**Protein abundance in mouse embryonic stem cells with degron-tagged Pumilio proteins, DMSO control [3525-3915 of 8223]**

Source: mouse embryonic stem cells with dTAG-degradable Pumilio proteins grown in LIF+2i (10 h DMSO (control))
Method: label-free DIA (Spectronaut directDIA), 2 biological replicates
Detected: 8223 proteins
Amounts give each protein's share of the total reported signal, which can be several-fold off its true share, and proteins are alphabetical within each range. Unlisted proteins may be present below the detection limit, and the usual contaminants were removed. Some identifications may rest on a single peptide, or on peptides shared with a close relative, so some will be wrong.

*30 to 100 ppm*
Aar2, Protein AAR2 homolog
Abcb10, ATP-binding cassette sub-family B member 10, mitochondrial
Abi2, Abl interactor 2
Abr, Active breakpoint cluster region-related protein
Acbd6, Acyl-CoA-binding domain-containing protein 6
Acd, Adrenocortical dysplasia protein
Acsl4, Long-chain-fatty-acid--CoA ligase 4
Actr10, Actin-related protein 10
Actr5, Actin-related protein 5
Adprs, ADP-ribosylhydrolase ARH3
Agpat5, 1-acyl-sn-glycerol-3-phosphate acyltransferase epsilon
Ahdc1, Transcription factor Gibbin
Ak6, Adenylate kinase isoenzyme 6
Akap8l, A-kinase anchor protein 8-like
Akr1b8, Aldose reductase-related protein 2
Akt1s1, Proline-rich AKT1 substrate 1
Aldoc, Fructose-bisphosphate aldolase C
Alg2, Alpha-1,3/1,6-mannosyltransferase ALG2
Alg8, Dolichyl pyrophosphate Glc1Man9GlcNAc2 alpha-1,3-glucosyltransferase
Alkbh5, RNA demethylase ALKBH5
Ankfy1, Rabankyrin-5
Anxa8, Annexin A8
Apmap, Adipocyte plasma membrane-associated protein
Apoo, MICOS complex subunit Mic26
Aqp3, Aquaporin-3
Arhgap35, Rho GTPase-activating protein 35
Arhgap5, Rho GTPase-activating protein 5
Arhgef7, Rho guanine nucleotide exchange factor 7
Arid2, AT-rich interactive domain-containing protein 2
Arpc5, Actin-related protein 2/3 complex subunit 5
Asb6, Ankyrin repeat and SOCS box protein 6
Ascc2, Activating signal cointegrator 1 complex subunit 2
Ascc3, Activating signal cointegrator 1 complex subunit 3
Asl, Argininosuccinate lyase
Aspa, Aspartoacylase
Asph, Aspartyl/asparaginyl beta-hydroxylase
Atg101, Autophagy-related protein 101
Atg13, Autophagy-related protein 13
Atg4b, Cysteine protease ATG4B
Atg5, Autophagy protein 5
Atl3, Atlastin-3
Atp2b4, Plasma membrane calcium-transporting ATPase 4
Bag1, BAG family molecular chaperone regulator 1
Bcr, Breakpoint cluster region protein
Bloc1s2, Biogenesis of lysosome-related organelles complex 1 subunit 2
Bod1l, Biorientation of chromosomes in cell division protein 1-like 1
Bst2, Bone marrow stromal antigen 2
Btrc, F-box/WD repeat-containing protein 1A
Cactin, Splicing factor Cactin
Cadm1, Cell adhesion molecule 1
Calcoco1, Calcium-binding and coiled-coil domain-containing protein 1
Camsap2, Calmodulin-regulated spectrin-associated protein 2
Camsap3, Calmodulin-regulated spectrin-associated protein 3
Ccdc12, Coiled-coil domain-containing protein 12
Ccdc167, Coiled-coil domain-containing protein 167
Ccdc25, Coiled-coil domain-containing protein 25
Ccdc93, Coiled-coil domain-containing protein 93
Ccdc97, Coiled-coil domain-containing protein 97
Ccnh, Cyclin-H
Ccnk, Cyclin-K
Cd55, Complement decay-accelerating factor, GPI-anchored
Cdc42bpa, Serine/threonine-protein kinase MRCK alpha
Cdc42ep5, Cdc42 effector protein 5
Cdc45, Cell division control protein 45 homolog
Cdca2, Cell division cycle-associated protein 2
Cdca3, Cell division cycle-associated protein 3
Cdk12, Cyclin-dependent kinase 12
Cdk2ap1, Cyclin-dependent kinase 2-associated protein 1
Cdk5, Cyclin-dependent kinase 5
Cdk5rap2, CDK5 regulatory subunit-associated protein 2
Cdkn2aipnl, CDKN2AIP N-terminal-like protein
Chchd6, MICOS complex subunit Mic25
Chka, Choline kinase alpha
Chmp6, Charged multivesicular body protein 6
Chrac1, Chromatin accessibility complex protein 1
Ciao2a, Cytosolic iron-sulfur assembly component 2A
Cit, Citron Rho-interacting kinase
Clybl, Citramalyl-CoA lyase, mitochondrial
Cog2, Conserved oligomeric Golgi complex subunit 2
Cog8, Conserved oligomeric Golgi complex subunit 8
Commd5, COMM domain-containing protein 5
Commd6, COMM domain-containing protein 6
Commd8, COMM domain-containing protein 8
Coro7, Coronin-7
Cox11, Cytochrome c oxidase assembly protein COX11, mitochondrial
Cox20, Cytochrome c oxidase assembly protein COX20, mitochondrial
Cox7a2l, Cytochrome c oxidase subunit 7A2-like, mitochondrial
Crabp1, Cellular retinoic acid-binding protein 1
Crot, Peroxisomal carnitine O-octanoyltransferase
Cuta, Protein CutA
Cxxc1, CXXC-type zinc finger protein 1
Dck, Deoxycytidine kinase
Dda1, DET1- and DDB1-associated protein 1
Ddhd2, Triacylglycerol hydrolase DDHD2
Ddx11, ATP-dependent DNA helicase DDX11
Ddx31, ATP-dependent DNA helicase DDX31
Decr1, 2,4-dienoyl-CoA reductase [(3E)-enoyl-CoA-producing], mitochondrial
Derpc, Decreased expression in renal and prostate cancer protein
Dgcr8, Microprocessor complex subunit DGCR8
Dicer1, Endoribonuclease Dicer
Dlg5, Disks large homolog 5
Dmd, Dystrophin
Dnajc15, DnaJ homolog subfamily C member 15
Dock7, Dedicator of cytokinesis protein 7
Ears2, Nondiscriminating glutamyl-tRNA synthetase EARS2, mitochondrial
Edrf1, Erythroid differentiation-related factor 1
Eef1akmt1, EEF1A lysine methyltransferase 1
Efhd2, EF-hand domain-containing protein D2
Eif4ebp2, Eukaryotic translation initiation factor 4E-binding protein 2
Elf3, ETS-related transcription factor Elf-3
Ell, RNA polymerase II elongation factor ELL
Elp5, Elongator complex protein 5
Emc3, ER membrane protein complex subunit 3
Emc4, ER membrane protein complex subunit 4
Engase, Cytosolic endo-beta-N-acetylglucosaminidase
Epb41l3, Band 4.1-like protein 3
Epop, Elongin BC and Polycomb repressive complex 2-associated protein
Ercc3, General transcription and DNA repair factor IIH helicase/translocase subunit XPB
Ercc6l, DNA excision repair protein ERCC-6-like
Erf, ETS domain-containing transcription factor ERF
Ergic3, Endoplasmic reticulum-Golgi intermediate compartment protein 3
Erp44, Endoplasmic reticulum resident protein 44
Esco2, N-acetyltransferase ESCO2
Etfdh, Electron transfer flavoprotein-ubiquinone oxidoreductase, mitochondrial
Exoc2, Exocyst complex component 2
Faim, Fas apoptotic inhibitory molecule 1
Fam169a, Soluble lamin-associated protein of 75 kDa
Fam76a, Protein FAM76A
Fam91a1, Protein FAM91A1
Fam98a, Protein FAM98A
Fbxo2, F-box only protein 2
Fbxo42, F-box only protein 42
Fbxw11, F-box/WD repeat-containing protein 11
Fdx1, Adrenodoxin, mitochondrial
Fig4, Polyphosphoinositide phosphatase
Firrm, FIGNL1-interacting regulator of recombination and mitosis
Flot2, Flotillin-2
Fmnl2, Formin-like protein 2
Fn3krp, Ketosamine-3-kinase
Fnbp4, Formin-binding protein 4
Fsbp, Fibrinogen silencer-binding protein
Fth1, Ferritin heavy chain
Gan, Gigaxonin
Gcc1, GRIP and coiled-coil domain-containing protein 1
Gdpgp1, GDP-D-glucose phosphorylase 1
Gk5, Glycerol kinase 5
Gla, Alpha-galactosidase A
Glmp, Glycosylated lysosomal membrane protein
Gls, Glutaminase kidney isoform, mitochondrial
Gmeb1, Glucocorticoid modulatory element-binding protein 1
Gmeb2, Glucocorticoid modulatory element-binding protein 2
Gmpr2, GMP reductase 2
Gosr1, Golgi SNAP receptor complex member 1
Gpa33, Cell surface A33 antigen
Gsdmd, Gasdermin-D
Gsk3a, Glycogen synthase kinase-3 alpha
Gstm2, Glutathione S-transferase Mu 2
H1-6, Histone H1t
Haus2, HAUS augmin-like complex subunit 2
Haus4, HAUS augmin-like complex subunit 4
Hebp1, Heme-binding protein 1
Higd1a, HIG1 domain family member 1A, mitochondrial
Hira, Protein HIRA
Hjurp, Holliday junction recognition protein
Hook2, Protein Hook homolog 2
Hpcal1, Hippocalcin-like protein 1
Hpdl, 4-hydroxyphenylpyruvate dioxygenase-like protein
Hscb, Iron-sulfur cluster co-chaperone protein HscB
Hsdl1, Inactive hydroxysteroid dehydrogenase-like protein 1
Hspa13, Heat shock 70 kDa protein 13
Ilk, Scaffold protein ILK
Ino80, Chromatin-remodeling ATPase INO80
Ints12, Integrator complex subunit 12
Ints8, Integrator complex subunit 8
Iqcb1, IQ calmodulin-binding motif-containing protein 1
Jmjd1c, Probable JmjC domain-containing histone demethylation protein 2C
Kbtbd8, Kelch repeat and BTB domain-containing protein 8
Kctd5, BTB/POZ domain-containing protein KCTD5
Kdm1b, Lysine-specific histone demethylase 1B
Kdsr, 3-ketodihydrosphingosine reductase
Kiaa2013, Uncharacterized protein KIAA2013
Kif4, Chromosome-associated kinesin KIF4
Klc4, Kinesin light chain 4
Kri1, Protein KRI1 homolog
Lage3, EKC/KEOPS complex subunit Lage3
Lamtor3, Ragulator complex protein LAMTOR3
Lamtor4, Ragulator complex protein LAMTOR4
Lamtor5, Ragulator complex protein LAMTOR5
Leng8, Leukocyte receptor cluster member 8 homolog
Lipt2, Octanoyl-[acyl-carrier-protein]:protein N-octanoyltransferase LIPT2, mitochondrial
Lrrc66, Leucine-rich repeat-containing protein 66
Ly6e, Lymphocyte antigen 6E
Lypla2, Acyl-protein thioesterase 2
Lyplal1, Lysophospholipase-like protein 1
Magt1, Dolichyl-diphosphooligosaccharide--protein glycosyltransferase subunit MAGT1
Man2a1, Alpha-mannosidase 2
Man2c1, Alpha-mannosidase 2C1
Map2k4, Dual specificity mitogen-activated protein kinase kinase 4
Mark1, Serine/threonine-protein kinase MARK1
Maz, Myc-associated zinc finger protein
Mccc1, Methylcrotonoyl-CoA carboxylase subunit alpha, mitochondrial
Mea1, Male-enhanced antigen 1
Med29, Mediator of RNA polymerase II transcription subunit 29
Med4, Mediator of RNA polymerase II transcription subunit 4
Mest, Mesoderm-specific transcript protein
Mgme1, Mitochondrial genome maintenance exonuclease 1
Mgmt, Methylated-DNA--protein-cysteine methyltransferase
Mief1, Mitochondrial dynamics protein MID51
Mkrn1, E3 ubiquitin-protein ligase makorin-1
Mlh1, DNA mismatch repair protein Mlh1
Mob2, MOB kinase activator 2
Mon2, Protein MON2 homolog
Morc2a, ATPase MORC2A
Mphosph6, M-phase phosphoprotein 6
Mrgbp, MRG/MORF4L-binding protein
Mrpl20, Large ribosomal subunit protein bL20m
mt-Nd3, NADH-ubiquinone oxidoreductase chain 3
Mtg1, Mitochondrial ribosome-associated GTPase 1
Mtr, Methionine synthase
N4bp1, NEDD4-binding protein 1
Naga, Alpha-N-acetylgalactosaminidase
Nav1, Neuron navigator 1
Ncdn, Neurochondrin
Ndc80, Kinetochore protein NDC80 homolog
Ndrg1, Protein NDRG1
Ndufa11, NADH dehydrogenase [ubiquinone] 1 alpha subcomplex subunit 11
Ndufaf7, Protein arginine methyltransferase NDUFAF7, mitochondrial
Ndufb2, NADH dehydrogenase [ubiquinone] 1 beta subcomplex subunit 2, mitochondrial
Ndufb7, NADH dehydrogenase [ubiquinone] 1 beta subcomplex subunit 7
Nedd1, Protein NEDD1
Nfs1, Cysteine desulfurase
Nfx1, Transcriptional repressor NF-X1
Nodal, Nodal
Nqo2, Ribosyldihydronicotinamide dehydrogenase [quinone]
Nr2c2ap, Nuclear receptor 2C2-associated protein
Nrde2, Nuclear exosome regulator NRDE2
Nsmce2, E3 SUMO-protein ligase NSE2
Nsun4, 5-cytosine rRNA methyltransferase NSUN4
Nt5dc1, 5'-nucleotidase domain-containing protein 1
Ntpcr, Cancer-related nucleoside-triphosphatase homolog
Nudt9, ADP-ribose pyrophosphatase, mitochondrial
Nufip1, FMR1-interacting protein NUFIP1
Nusap1, Nucleolar and spindle-associated protein 1
Opa3, Optic atrophy 3 protein homolog
Oplah, 5-oxoprolinase
Osbp, Oxysterol-binding protein 1
Pank3, Pantothenate kinase 3
Parl, Presenilin-associated rhomboid-like protein, mitochondrial
Pask, PAS domain-containing serine/threonine-protein kinase
Patl1, Protein PAT1 homolog 1
Paxip1, PAX-interacting protein 1
Pde6d, Retinal rod rhodopsin-sensitive cGMP 3',5'-cyclic phosphodiesterase subunit delta
Pdlim7, PDZ and LIM domain protein 7
Pdpk1, 3-phosphoinositide-dependent protein kinase 1
Pdzd11, PDZ domain-containing protein 11
Pgap1, GPI inositol-deacylase
Phc1, Polyhomeotic-like protein 1
Pias4, E3 SUMO-protein ligase PIAS4
Pik3ap1, Phosphoinositide 3-kinase adapter protein 1
Pkn2, Serine/threonine-protein kinase N2
Plod2, Procollagen-lysine,2-oxoglutarate 5-dioxygenase 2
Pnpla6, Patatin-like phospholipase domain-containing protein 6
Pole3, DNA polymerase epsilon subunit 3
Pole4, DNA polymerase epsilon subunit 4
Polr2f, DNA-directed RNA polymerases I, II, and III subunit RPABC2
Polr3b, DNA-directed RNA polymerase III subunit RPC2
Pou2f1, POU domain, class 2, transcription factor 1
Ppil3, Peptidyl-prolyl cis-trans isomerase-like 3
Ppp2r5e, Serine/threonine-protein phosphatase 2A 56 kDa regulatory subunit epsilon isoform
Ppp6r1, Serine/threonine-protein phosphatase 6 regulatory subunit 1
Prkaa2, 5'-AMP-activated protein kinase catalytic subunit alpha-2
Prmt6, Protein arginine N-methyltransferase 6
Ptcd2, Pentatricopeptide repeat-containing protein 2, mitochondrial
Ptdss2, Phosphatidylserine synthase 2
Ptpn11, Tyrosine-protein phosphatase non-receptor type 11
Q3U6N9, UPF0488 protein C8orf33 homolog
Q9CR55, UPF0547 protein C16orf87 homolog
Q9CRC3, UPF0235 protein C15orf40 homolog
Qsox2, Sulfhydryl oxidase 2
Rab23, Ras-related protein Rab-23
Rab3b, Ras-related protein Rab-3B
Ralb, Ras-related protein Ral-B
Ramac, RNA guanine-N7 methyltransferase activating subunit
Rbbp6, E3 ubiquitin-protein ligase RBBP6
Renbp, N-acylglucosamine 2-epimerase
Reps1, RalBP1-associated Eps domain-containing protein 1
Retreg3, Reticulophagy regulator 3
Riox2, Ribosomal oxygenase 2
Rlig1, RNA ligase 1
Rock1, Rho-associated protein kinase 1
Romo1, Reactive oxygen species modulator 1
Rpp38, Ribonuclease P protein subunit p38
Rras2, Ras-related protein R-Ras2
Rtf1, RNA polymerase-associated protein RTF1 homolog
S100a13, Protein S100-A13
S100pbp, S100P-binding protein
Sco1, Protein SCO1 homolog, mitochondrial
Scrn2, Secernin-2
Scyl1, N-terminal kinase-like protein
Sdhc, Succinate dehydrogenase cytochrome b560 subunit, mitochondrial
Septin8, Septin-8
Sh2b1, SH2B adapter protein 1
Sh3bgrl2, SH3 domain-binding glutamic acid-rich-like protein 2
Sh3glb2, Endophilin-B2
Shc1, SHC-transforming protein 1
Shroom2, Protein Shroom2
Ska3, SKA complex subunit 3
Slc25a22, Mitochondrial glutamate carrier 1
Slc25a36, Solute carrier family 25 member 36
Slc27a4, Long-chain fatty acid transport protein 4
Slc35b2, Adenosine 3'-phospho 5'-phosphosulfate transporter 1
Slc38a7, Sodium-coupled neutral amino acid transporter 7
Slc44a2, Choline transporter-like protein 2
Smad3, Mothers against decapentaplegic homolog 3
Smarcc2, SWI/SNF complex subunit SMARCC2
Smc6, Structural maintenance of chromosomes protein 6
Smco1, Single-pass membrane and coiled-coil domain-containing protein 1
Smg7, Nonsense-mediated mRNA decay factor SMG7
Smn1, Survival motor neuron protein
Smpd2, Sphingomyelin phosphodiesterase 2
Smtnl1, Smoothelin-like protein 1
Snf8, Vacuolar-sorting protein SNF8
Spast, Spastin
Spen, Msx2-interacting protein
Spice1, Spindle and centriole-associated protein 1
Srfbp1, Serum response factor-binding protein 1
Srp14, Signal recognition particle 14 kDa protein
Srp19, Signal recognition particle 19 kDa protein
Ss18, Protein SSXT
Ssbp3, Single-stranded DNA-binding protein 3
Stag2, Cohesin subunit SA-2
Stam, Signal transducing adapter molecule 1
Stk25, Serine/threonine-protein kinase 25
Strbp, Spermatid perinuclear RNA-binding protein
Strip1, Striatin-interacting protein 1
Styx, Serine/threonine/tyrosine-interacting protein
Sugp2, SURP and G-patch domain-containing protein 2
Swi5, DNA repair protein SWI5 homolog
Syf2, Pre-mRNA-splicing factor SYF2
Tacc1, Transforming acidic coiled-coil-containing protein 1
Taf5l, TAF5-like RNA polymerase II p300/CBP-associated factor-associated factor 65 kDa subunit 5L
Taf8, Transcription initiation factor TFIID subunit 8
Taok1, Serine/threonine-protein kinase TAO1
Tax1bp3, Tax1-binding protein 3
Tbc1d17, TBC1 domain family member 17
Tbl1xr1, F-box-like/WD repeat-containing protein TBL1XR1
Tcf7l1, Transcription factor 7-like 1
Tcl1a, T-cell leukemia/lymphoma protein 1A
Tdp2, Tyrosyl-DNA phosphodiesterase 2
Tet1, Methylcytosine dioxygenase TET1
Tfdp1, Transcription factor Dp-1
Tmem126a, Transmembrane protein 126A
Tmem131, Transmembrane protein 131
Tmem165, Putative divalent cation/proton antiporter TMEM165
Tmem19, Transmembrane protein 19
Tmem70, Transmembrane protein 70, mitochondrial
Tmt1b, Thiol S-methyltransferase TMT1B
Tor1aip1, Torsin-1A-interacting protein 1
Tpbg, Trophoblast glycoprotein
Trappc2, Trafficking protein particle complex subunit 2
Trmt1l, tRNA (guanine(27)-N(2))-dimethyltransferase
Tsc22d1, TSC22 domain family protein 1
Tsc22d4, TSC22 domain family protein 4
Tspan31, Tetraspanin-31
Tstd3, Thiosulfate sulfurtransferase/rhodanese-like domain-containing protein 3
Ttk, Dual specificity protein kinase TTK
Ubac1, Ubiquitin-associated domain-containing protein 1
Ube2h, Ubiquitin-conjugating enzyme E2 H
Ube2t, Ubiquitin-conjugating enzyme E2 T
Ube4a, Ubiquitin conjugation factor E4 A
Unc45a, Protein unc-45 homolog A
Uqcr11, Cytochrome b-c1 complex subunit 10
Utp25, U3 small nucleolar RNA-associated protein 25 homolog
Vamp8, Vesicle-associated membrane protein 8
Vcpip1, Deubiquitinating protein VCPIP1
Vhl, von Hippel-Lindau disease tumor suppressor
Vps45, Vacuolar protein sorting-associated protein 45
Vps72, Vacuolar protein sorting-associated protein 72 homolog
Vrk2, Serine/threonine-protein kinase VRK2
Wdr45, WD repeat domain phosphoinositide-interacting protein 4
Wdr89, WD repeat-containing protein 89
Wipf2, WAS/WASL-interacting protein family member 2
Xpnpep3, Xaa-Pro aminopeptidase 3
Ythdc2, 3'-5' RNA helicase YTHDC2
Zc3h4, Zinc finger CCCH domain-containing protein 4
Zic2, Zinc finger protein ZIC 2
Zmiz1, Zinc finger MIZ domain-containing protein 1
Znf185, Zinc finger protein 185
Znf330, Zinc finger protein 330
Znf654, Zinc finger protein 654
Zzef1, Zinc finger ZZ-type and EF-hand domain-containing protein 1